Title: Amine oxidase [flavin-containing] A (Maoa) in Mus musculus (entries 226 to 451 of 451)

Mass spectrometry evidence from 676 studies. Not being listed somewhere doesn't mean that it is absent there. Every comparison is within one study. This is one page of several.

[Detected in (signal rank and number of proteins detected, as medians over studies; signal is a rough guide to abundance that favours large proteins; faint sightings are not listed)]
  immortalized bone marrow-derived macrophages: #2200 of 5600 (2 studies, 1200 to 3200)
  RAW264.7 cells: #2100 of 5300 (3 studies, 1600 to 3000)
  T cells: #2300 of 6100 (1 study)
  bone marrow-derived macrophages: #2100 of 5100 (9 studies, middle half 950 to 2700)
  cecal submucosal edema: #1400 of 2100 (1 study)
  right ventricle: #2100 of 4900 (3 studies, 1500 to 2800)
  spinal cord macrophages: #2800 of 8400 (1 study)
  primary hepatocytes: #2200 of 4900 (2 studies, 1200 to 3100)
  tibialis anterior muscle: #1600 of 2500 (2 studies, 1200 to 2000)
  midbrain: #2300 of 5100 (1 study)
  prostate: #1800 of 3100 (2 studies, 1700 to 2000)
  frontal cortex: #2500 of 5400 (2 studies, 1100 to 3900)
  immortalized macrophages: #2400 of 4900 (1 study)
  diaphragm: #2700 of 6100 (1 study)
  reticulocytes: #1800 of 2700 (1 study)
  bone marrow: #3200 of 7600 (2 studies, 2100 to 4300)
  submandibular gland: #2300 of 3900 (1 study)
  round spermatids: #2900 of 6100 (2 studies, 2900 to 3000)
  bone marrow inflammatory monocytes: #3100 of 6700 (1 study)
  CD8+ T cells: #3300 of 7700 (4 studies, 720 to 5100)
  embryo: #2800 of 5400 (2 studies, 2300 to 3300)
  spermatocytes: #3200 of 7000 (1 study)
  testis: #3400 of 7200 (5 studies, 2300 to 4100)
  blood progenitor cells: #3700 of 8300 (1 study)
  CGR8 cells: #3100 of 6000 (1 study)
  B cells: #3600 of 7500 (1 study)
  neocortex: #3000 of 5100 (1 study)
  J774A.1 cells: #3200 of 5900 (1 study)
  fetal liver HSPCs: #2500 of 3800 (1 study)
  sublingual gland: #2600 of 3900 (1 study)
  preosteoclasts: #3100 of 5600 (1 study)
  full-grown oocytes: #2700 of 4200 (1 study)
  splenic red pulp macrophages: #3400 of 6400 (1 study)
  lineage-negative bone marrow cells: #2700 of 4000 (1 study)
  cecal microbiota (microbial community with Mus musculus): #3500 of 5900 (1 study)
  mammary xenograft tumor (Homo sapiens with Mus musculus): #4100 of 8100 (1 study)
  calvaria: #3200 of 4600 (1 study)
  forearm bone: #4100 of 6400 (1 study)
  pelvis: #4200 of 6100 (1 study)
  CD4+ T cells: #4800 of 7100 (1 study)

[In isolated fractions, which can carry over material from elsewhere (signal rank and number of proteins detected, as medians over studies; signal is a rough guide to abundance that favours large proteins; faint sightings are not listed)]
  intestine, integral membranes: #14 of 1900 (1 study)
  striatum synaptosomes, synaptosomes: #21 of 2500 (1 study)
  brain microvessels, microvascular fragments: #50 of 9100 (1 study)
  intestinal organoids, mitochondria: #82 of 2700 (1 study)
  hippocampus, autophagic vesicles: #80 of 1800 (1 study)
  lung, integral membranes: #98 of 2200 (1 study)
  C2C12 cells, cytoplasm: #200 of 6900 (1 study)
  C2C12 cells, nucleus: #230 of 5800 (1 study)
  striatum, synaptosomes: #290 of 7800 (1 study)
  urinary bladder, integral membranes: #150 of 1800 (1 study)
  spleen, integral membranes: #180 of 2200 (1 study)
  prefrontal cortex, synaptic membranes: #230 of 3100 (1 study)
  small intestinal epithelial cells, membranes: #340 of 6400 (1 study)
  embryonic fibroblasts, membranes: #260 of 3700 (1 study)
  hepatic stellate cells, membranes: #280 of 3900 (1 study)
  cerebellum, synaptic membranes: #320 of 3000 (1 study)
  striatum, synaptic membranes: #310 of 2700 (2 studies, 300 to 320)
  hippocampus, P2 membrane fraction: #340 of 2900 (1 study)
  brain, mitochondria: #310 of 2400 (3 studies, 240 to 480)
  brain, synaptic vesicles: #370 of 3100 (1 study)
  brain and spinal cord, myelin: #440 of 4400 (1 study)
  brain, membranes: #420 of 3900 (3 studies, 410 to 530)
  hippocampus, synaptic membranes: #390 of 2900 (1 study)
  cerebral cortex, synaptic membranes: #250 of 1100 (1 study)
  brown adipose tissue, mitochondria: #400 of 2900 (2 studies, 340 to 460)
  forebrain, integral membranes: #340 of 1900 (1 study)
  striatum, synaptic mitochondria: #250 of 1000 (1 study)
  spinal cord, insoluble fraction: #490 of 3800 (1 study)
  skeletal muscle, integral membranes: #280 of 1100 (1 study)
  kidney, integral membranes: #370 of 1700 (1 study)
  inferior colliculus, synaptosome-enriched P2 fraction: #620 of 4700 (1 study)
  cerebral cortex, synaptoneurosomes: #680 of 5500 (2 studies, 510 to 860)
  cerebral cortex, synaptosomes: #760 of 6400 (2 studies, 590 to 930)
  GT1-7 cells, mitochondria: #560 of 3400 (1 study)
  hippocampus, synaptosomes: #600 of 3900 (6 studies, 340 to 790)
  lung, nuclear extract: #830 of 7400 (1 study)
  hippocampus, FACS-sorted mossy fiber synaptosomes: #480 of 2400 (1 study)
  GT1-7 cells, light organelle pellet: #600 of 3500 (1 study)
  synaptosomes: #510 of 2300 (2 studies, 400 to 620)
  brain, extracellular vesicles: #660 of 3700 (1 study)
  lung, insoluble fraction: #480 of 2000 (1 study)
  primary hepatocytes, insoluble fraction: #510 of 2200 (1 study)
  brain, synaptoneurosomes: #720 of 4300 (1 study)
  adipocytes, extracellular vesicles: #480 of 1800 (1 study)
  liver, mitochondria: #580 of 2600 (2 studies, 460 to 710)
  gonadal white adipocytes, culture medium: #970 of 6900 (1 study)
  iKras PDAC cells, OOPS organic phase: #680 of 2600 (1 study)
  brown adipocytes, mitochondria: #760 of 3200 (1 study)
  cortical neuron neurites, neurites: #910 of 4500 (1 study)
  primary myoblasts, cytoplasm: #870 of 3800 (1 study)
  frontal cortex, synaptosomes: #780 of 3000 (1 study)
  cortical neuron soma, soma: #1100 of 5800 (1 study)
  retina, membranes: #980 of 4200 (1 study)
  liver, cytoplasm: #1300 of 6600 (1 study)
  embryonic stem cells, nucleus: #1400 of 6700 (1 study)
  pancreas, soluble fraction: #1100 of 4000 (1 study)

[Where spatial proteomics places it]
  mitochondrion: cortical neurons, primary neurons, liver, E14TG2a cells, RAW264.7 cells

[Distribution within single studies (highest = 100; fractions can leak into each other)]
  right atrium 100, left atrium 83, right ventricle 28, left ventricle 8
  podocytes 100, glomerular endothelial cells 96, mesangial cells 49
  brain 100, liver 54, kidney 38
  intestinal villus 100, intestinal smooth muscle 16, intestinal crypt (Paneth cell-enriched) 16
  lung 100, kidney 13, thymus 3, spleen 1
  BV-2 cells 100, cultured microglia 42, microglia 25
  brain 100, kidney 36, liver 30
  large intestine 100, small intestine 76, brain 25, lung 19, down to heart 4
  dorsal spinal cord 100, dorsal root ganglion 42, sciatic nerve 38, paw skin 25
  fractions of neural stem cells: nucleus 100, whole 82, cytosol 28
  fractions of 4T1 cells: motile vesicles 100, 2800 g pellet 75, blebbisomes 53, large extracellular vesicles 11, down to small extracellular vesicles 1

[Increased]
  Lactobacillus reuteri lysate vs untreated, day 8 of differentiation, in 3T3-L1 adipocytes differentiated in culture: 1.6x (n=4)
  activated vs naive, in primary B cells from mouse lymph nodes: quantified only in Activated control (n=3)
  TLR9 ligand added vs none, in wild-type B cells stimulated with anti-IgM and anti-CD40, in splenic CD23+ B cells from mice, purified and stimulated in vitro: 1.3x (n=4)
  anti-CD40 (40 h) vs naive, in B cells purified from lymph nodes of adult C57BL/6 mice: quantified only in CD40 (n=3)
  anti-IgM (40 h) vs naive, in B cells purified from lymph nodes of adult C57BL/6 mice: quantified only in IgM (n=3)
  anti-IgM + anti-CD40 (40 h) vs naive, in B cells purified from lymph nodes of adult C57BL/6 mice: quantified only in IgM + CD40 (n=3)
  anti-IgM + anti-CD40 + IL-4 (40 h) vs naive, in B cells purified from lymph nodes of adult C57BL/6 mice: quantified only in IgM + CD40 + IL-4 (n=3)
  anti-IgM + IL-4 (40 h) vs naive, in B cells purified from lymph nodes of adult C57BL/6 mice: quantified only in IgM + IL-4 (n=3)
  mTOR inhibitor (5 days) vs normal E4.5, in single pre-implantation mouse embryos: 2x (n=4)
  Emc3 knockout vs floxed control, in brown adipose tissue of mice: 1.7x (n=3)
  CD3/CD28 activation for 24 h vs non-stimulated, empty vector, in primary CD4+ T cells from mice transduced with an empty vector: 1.6x (n=4)
  CD3/CD28 activation for 48 h vs non-stimulated, empty vector, in primary CD4+ T cells from mice transduced with an empty vector: 2.4x (n=4)
  CD3/CD28 stimulation for 48 h vs not stimulated, Foxk1 knockout, in CD8+ T cells from wild-type mice: 2.6x (n=4)
  Beng50 vs untreated, wild-type cells, in cultured mouse cells with wild-type ZNG1: 2x (n=4)
  CYLD-deficient vs wild-type, day 3 of reprogramming, in mouse embryonic fibroblasts and early iPSC colonies during reprogramming with Yamanaka factors: 1.7x (n=3)
  CYLD-deficient vs wild-type, day 4 of reprogramming, in mouse embryonic fibroblasts and early iPSC colonies during reprogramming with Yamanaka factors: 1.5x (n=3)
  96 h vs 0 h, in mouse embryonic stem cell-derived gastruloids: 1.6x (n=3)
  120 h vs 0 h, in mouse embryonic stem cell-derived gastruloids: 1.8x (n=3)
  medium from Atg7 knockout adipocytes vs medium from wild type adipocytes, both on high-fat diet, in medium conditioned for 24 h by gonadal white adipose tissue adipocytes from high-fat-diet-fed mice: 2.1x (n=4)
  Ssbp1 knockout vs control, in ultrapure mitochondria isolated from hearts of 11-week-old mice: 12x (n=5)
  Ssbp1 knockout vs control, in ultrapure mitochondria isolated from hearts of 17-week-old mice: 13x (n=5)
  heterozygous Chchd10 mutant knock-in vs wild type, in heart tissue of mice: 4.6x (n=4)
  cardiac-specific Cox10 knockout vs wild type, in heart of young mice: 2x (n=5)
  Tfam knockout vs control, in Percoll-purified mitochondria from hearts of mice: quantified only in Tfam KO (n=2)
  Mterf4 knockout vs control, in Percoll-purified mitochondria from hearts of mice: quantified only in Mterf4 KO (n=4)
  Lrpprc knockout vs control, in Percoll-purified mitochondria from hearts of mice: quantified only in Lrpprc KO (n=3)
  Twnk knockout vs control, in Percoll-purified mitochondria from hearts of mice: quantified only in Twnk KO (n=3)
  Barth syndrome model vs wild type, both given solvent, in heart tissue of mice: 11x (n=3)
  AAV wild-type Rbm20 vs PBS, in wild-type mice, in hearts of mice: 1.7x (n=4)
  hypoxia (10% O2) 24 h vs normoxia, in mouse HL-1 cardiomyocyte cells: 5.5x (n=3)
  hypoxia (10% O2) 48 h vs normoxia, in mouse HL-1 cardiomyocyte cells: 8.2x (n=3)
  alcohol-containing diet vs pair-fed control diet, in laser-microdissected crypts of the ileum of adult C57BL mice: 2.8x (n=7)
  differentiated enterocyte-like state (Wnt inhibition with IWP-2) vs crypt-like state (Wnt stimulation with CHIR99021), in mini-gut organoids grown from mouse Lgr5+ intestinal stem cells in Matrigel: 11x (n=3)
  differentiated (Wnt inhibition, IWP-2) vs crypt-like (Wnt stimulation, CHIR99021), in mini-gut organoids grown in Matrigel from mouse Lgr5+ intestinal stem cells: 11x (n=3)
  Slc33a1 knockout with empty vector vs Slc33a1 cDNA add-back, in Slc33a1 knockout KPK mouse lung cancer cells: 2x (n=3)
  old (20 months) vs young (3 months), in left ventricle of male C57BL/6J mice: 1.7x (n=5)
  hepatocyte-specific HyD-LIR-Venus expression (Alb-Cre) vs HyD-LIR flox/flox control without Cre, in livers of 5-week-old HyD-LIR flox/flox mice: 7.8x
  IMT vs vehicle, both on a high-fat diet, in ultrapure mitochondria isolated from liver of adult male C57BL/6N mice on a high-fat diet: 1.6x (n=3)
  hepatocyte Tsc1 knockout with RagA GTP vs wild type, in livers of adult female mice after 24 h fasting: 1.6x (n=4)
  liver-specific Lonp1 knockout vs wild type, in liver of mice: 9.4x (n=3)
  hepatocyte-specific Atg7 knockout vs control, in cytoplasmic fraction of livers from 3-month-old C57BL/6 mice: 4.4x
  450 mOsm/l medium vs 350 mOsm/l control, both at 37 °C, in quiescent primary lung fibroblasts from mice, grown to confluence in culture: 1.3x (n=2)
  alectinib vs DMSO, in mouse lung tumor-derived cells expressing Eml4-Alk variant 1: 4.8x (n=4)
  brigatinib vs DMSO, in mouse lung tumor-derived cells expressing Eml4-Alk variant 1: 4.7x (n=4)
  lorlatinib vs DMSO, in mouse lung tumor-derived cells expressing Eml4-Alk variant 1: 3x (n=4)
  lorlatinib vs DMSO, in mouse lung tumor-derived cells expressing Eml4-Alk variant 3: 3.7x (n=4)
  osmotic stress (sucrose 450 mosm/L, 24 h) vs control medium, both mock transfected, in mouse embryonic fibroblast (MEF) cells: 1.8x (n=5)
  osmotic stress (sucrose 450 mosm/L, 24 h) vs control medium, both Bpgm knockdown, in mouse embryonic fibroblast (MEF) cells: 2x (n=5)
  4F mini-oocytes (day 21) vs in vivo fully grown oocytes, in oocyte-like cells (mini-oocytes) induced in culture from mouse embryonic stem cells vs fully grown oocytes collected from ovaries of mice: 3.5x (n=3)
  8F mini-oocytes (day 21) vs in vivo fully grown oocytes, in oocyte-like cells (mini-oocytes) induced in culture from mouse embryonic stem cells vs fully grown oocytes collected from ovaries of mice: 3.8x (n=3)
  valinomycin vs vehicle, in mouse NIH-3T3 fibroblasts: quantified only in Valinomycin (n=3)
  24 h 2D culture of primary hepatocytes vs whole liver, in primary hepatocytes isolated from liver of adult male C57BL/6NTac mice and 2D-cultured vs liver of adult male C57BL/6NTac mice: quantified only in Cultured 24 h (n=8)
  ERK inhibitor (24 h) vs DMSO, in primary myoblasts isolated from mouse gastrocnemius muscle and expanded in culture: 1.7x (n=3)
  dietary restriction vs ad libitum feeding, in small intestinal crypts of young mice: 1.8x (n=4)
  zygotene vs leptotene spermatocytes, in sorted male germ cells from mouse testis: 5.1x (n=3)
  human aromatase overexpression (AROM+) vs wild type, in testis of 11-month-old male mice: 10x (n=3)

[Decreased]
  Myc knockout vs control, in splenic follicular B cells from mice, sorted and activated in culture with anti-IgM and IL-4 for 24 h: 2.4x (n=3)
  FOXO inhibitor vs none, both under mTOR inhibitor for 2 days, in single pre-implantation mouse embryos: 1.9x (n=5)
  FOXO inhibitor vs none, both under mTOR inhibitor for 5 days, in single pre-implantation mouse embryos: 2.7x (n=4)
  FOXO inhibitor vs none, both with L-carnitine under mTOR inhibitor for 5 days, in single pre-implantation mouse embryos: 3.5x (n=5)
  methyl beta-cyclodextrin (24 h) vs vehicle, in membrane fraction of bone marrow cells from INR leukemic mice cultured ex vivo: 1.5x (n=3)
  Fa2h knockout vs wild type, at 13 months of age, in myelin purified from brains of mice: 1.4x (n=3)
  DSS-induced colitis vs healthy control, in colon of adult C57BL/6 mice: 1.6x (n=2)
  DSS colitis day 10 vs healthy, in decellularized extracellular matrix of colon from mice: 2.5x (n=5)
  wild-type C. rodentium-attached cells (6 dpi) vs uninfected, in EpCAM+ colonic epithelial cells sorted from distal colon of C57BL/6 mice: 2.4x (n=3)
  CRM12 C. rodentium-attached cells (6 dpi) vs uninfected, in EpCAM+ colonic epithelial cells sorted from distal colon of C57BL/6 mice: 1.9x (n=3)
  Usp30 knockout vs wild type, IL-2 maintained, in in vitro activated cytotoxic T lymphocytes from mouse, maintained in IL-2: 3.9x (n=4)
  Usp30 knockout vs wild type, both restimulated with anti-CD3 for 4.5 h, in in vitro activated cytotoxic T lymphocytes from mouse, maintained in IL-2: 1.8x (n=4)
  Usp30 knockout vs wild type, both restimulated with anti-CD3 for 4.5 h plus cycloheximide, in in vitro activated cytotoxic T lymphocytes from mouse, maintained in IL-2: 2.5x (n=4)
  XO vs XX wild type, in female 1.8 XX mouse embryonic stem cells: 1.9x (n=6)
  epiblast-like cells (48 h differentiation) vs naive embryonic stem cells, both wild type, in epiblast-like cells differentiated for 48 h from mouse J1 embryonic stem cells vs naive mouse J1 embryonic stem cells cultured in 2i/LIF: 1.7x (n=3)
  muscle-specific Taz knockout vs wild type, both on high-fat control diet, in gastrocnemius muscle of adult male mice: 1.7x (n=5)
  muscle-specific Taz knockout vs wild type, both on high-fat diet with fish oil, in gastrocnemius muscle of adult male mice: 1.6x (n=4)
  Kras G12D induction (doxycycline 24 h) vs uninduced, in organic phase (non-RNA-bound) protein fraction (OOPS) of mouse iKras pancreatic ductal adenocarcinoma cells: 1.7x (n=8)
  LPS (6 h) vs untreated, in immortalized mouse macrophages (wild type): 1.6x (n=3)
  LPS (24 h) vs untreated, in immortalized mouse macrophages (wild type): 1.9x (n=3)
  LPS (6 h) vs untreated, in MARCKS knockout cells, in immortalized mouse macrophages with CRISPR MARCKS knockout: 2.4x (n=3)
  LPS (24 h) vs untreated, in MARCKS knockout cells, in immortalized mouse macrophages with CRISPR MARCKS knockout: 1.7x (n=3)
  wild-type Citrobacter rodentium infection vs uninfected, in intestinal epithelial cells isolated from the colon of mice: 1.7x (n=2)
  DEN-induced tumor vs saline-treated liver, in mitochondria isolated from liver of adult C3H/HeJ mice: 1.6x (n=8)
  high-fat diet vs normal chow diet, in liver of adult male C57BL/6J mice: 1.8x (n=2)
  p62 T352A knock-in vs p62 wild type, both with hepatocyte Atg7 knockout, in cytoplasmic fraction of livers from 3-month-old C57BL/6 mice: 2.7x
  Erk1 R84H vs wild-type Erk1, day 1, in NIH3T3 mouse fibroblast stable clones expressing human Erk1: 1.7x (n=3)
  postnatal day 5 vs day 2, in oocytes isolated from mouse ovaries: 5.7x (n=6)
  smooth muscle-specific LRP1 knockout vs wild type, in superior mesenteric artery of 14-week-old mice: 1.8x (n=4)

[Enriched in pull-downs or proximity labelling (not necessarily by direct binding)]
  astrocyte TurboID endfoot pull-down vs tdTomato control pull-down, both PBS-injected, in streptavidin pull-downs of biotinylated proteins from isolated cortical blood vessels of adult mice with astrocyte-specific AAV expression: 2.7x (n=3)
  astrocyte TurboID endfoot pull-down vs tdTomato control pull-down, both LPS-injected, in streptavidin pull-downs of biotinylated proteins from isolated cortical blood vessels of adult mice with astrocyte-specific AAV expression: 4x (n=3)
  TurboID-expressing cells vs untransduced cells, both with biotin and PBS, in streptavidin pull-downs of biotinylated proteins from BV-2 mouse microglia expressing TurboID alone vs streptavidin pull-downs of biotinylated proteins from untransduced BV-2 mouse microglia: quantified only in TurboID PBS (n=3)
  photocatalyst CAT-S labeling vs no-catalyst control, in streptavidin pull-downs of mitochondrial proximity-labeled proteins from dissociated kidney cells of healthy C57BL/6 mice: 2.5x (n=3)
  probe 3ga-labelled enrichment vs no-probe control, in streptavidin enrichments from pieces of mouse liver incubated with clickable probes: 2.6x (n=6)
  HA-mGBP2 pull-down vs empty vector pull-down, both infected with Toxoplasma gondii ME49 for 2 h, in anti-HA pull-downs from IFN-γ-stimulated mGBP2-knockout mouse embryonic fibroblasts: 2x (n=5)
  B2 SINE 5' fragment RNA pull-down vs biotin-only pull-down, in sciatic nerve axoplasm of mice, pulled down with biotinylated RNA: 2.8x (n=3)
  B2 SINE 3' fragment RNA pull-down vs biotin-only pull-down, in sciatic nerve axoplasm of mice, pulled down with biotinylated RNA: 2.3x (n=3)

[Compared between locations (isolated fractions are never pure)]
  MoVes vs small EVs, in extracellular vesicles from mouse 4T1 breast cancer cells: 180x higher (n=3)
  MoVes vs large EVs, in extracellular vesicles from mouse 4T1 breast cancer cells: 7.6x higher (n=3)
  MDVs vs parental mitochondria, PINK1 wild-type, in Mus musculus brain: 3.8x lower (n=3)
  brain capillary fraction vs whole brain lysate, in Mus musculus: 5.8x higher (n=4)
  isolated brain endothelial cells vs full brain tissue, in Mus musculus: 5.6x higher (n=4)
  GFP-positive interneurons vs GFP-negative cells, both from sham mice, in Mus musculus: 2x lower (n=6)
  dorsal spinal cord vs dorsal root ganglia, in Mus musculus: 2.4x higher (n=6)
  crypt region (Paneth cell-enriched) vs villi, in laser-capture microdissected regions of mouse small intestine: 6x lower (n=3)
  kidney vs brain, in Mus musculus: 2.6x lower (n=2)
  kidney vs brain, in Mus musculus: 2.8x lower (n=2)
  kidney vs liver, ZT4, in Mus musculus nuclear extract: 2x lower (n=3)
  left atrium vs left ventricle, in heart tissue of mice: 11x higher (n=3)
  Lgr5-high cells vs Lgr5-low cells, in Mus musculus: 2.1x lower (n=12)
  lobule layer 8 vs lobule layer 1, in hepatocytes sorted by CD73 and E-cadherin from mouse liver: 2.2x lower (n=5)
  liver vs brain, in Mus musculus: 1.9x lower (n=2)
  liver vs brain, in Mus musculus: 3.4x lower (n=2)
  lung vs kidney, in Mus musculus: 5.8x higher (n=3)
  lung vs liver, in Mus musculus membranes: 11x higher (n=3)
  lung vs liver, ZT7, in Mus musculus nuclear extract: 14x higher (n=3)
  mesangial cells vs endothelial cells, in Mus musculus: 1.8x lower (n=5)
  nucleus vs cytosol, in mouse neural stem cells: 2.7x higher (n=4)
  right atrium vs right ventricle, in heart tissue of mice: 3.5x higher (n=3)
  epithelial cell-enriched fraction vs whole jejunum tissue, in Mus musculus: 2.7x higher (n=9)
  tendon vs muscle-tendon junction, in soleus muscle of mice, dissected into parts: 3.5x higher (n=4)
  thymus vs spleen, in Mus musculus: 16x higher (n=3)